LOC100779787 (AAA+ ATPase domain-containing protein) in Glycine max

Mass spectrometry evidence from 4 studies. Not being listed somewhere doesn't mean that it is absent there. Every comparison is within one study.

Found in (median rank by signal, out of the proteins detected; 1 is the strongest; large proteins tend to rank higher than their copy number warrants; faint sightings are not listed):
• root: no. 250 of 5500 (1 study)
• radicle: no. 330 of 3100 (1 study)
• miso (microbial community with Glycine max): no. 260 of 1200 (1 study)
• tofu: no. 460 of 1300 (1 study)
• leaf: no. 700 of 1900 (1 study)